== Clec5a C-type lectin domain family 5 member A, Mus musculus ==

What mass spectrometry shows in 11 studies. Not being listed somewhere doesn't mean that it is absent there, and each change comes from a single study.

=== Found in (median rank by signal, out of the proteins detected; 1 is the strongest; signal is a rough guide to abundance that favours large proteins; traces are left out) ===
* synovial fluid cells [#1800 of 3100 (1 study)]
* bone marrow neutrophils [#2100 of 4000 (3 studies, 1900 to 2700)]
* lung neutrophils [#2700 of 4200 (1 study)]
* CD8+ T cells [#3900 of 7700 (1 study)]
* RAW264.7 cells [#4200 of 6200 (1 study)]
* microglia [#5000 of 7800 (2 studies, 3400 to 6600)]
* bone marrow inflammatory monocytes [#4700 of 6700 (1 study)]

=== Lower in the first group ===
* LPS (100 ng/ml, 24 h) vs untrained, in macrophages differentiated in culture from mouse Hoxb8 progenitors with M-CSF: 4.3x (n=4)
* APP NL-G-F knock-in vs wild type, 12 months old, in CD11b-positive microglia isolated from cerebrum of mice: 2.1x (n=3)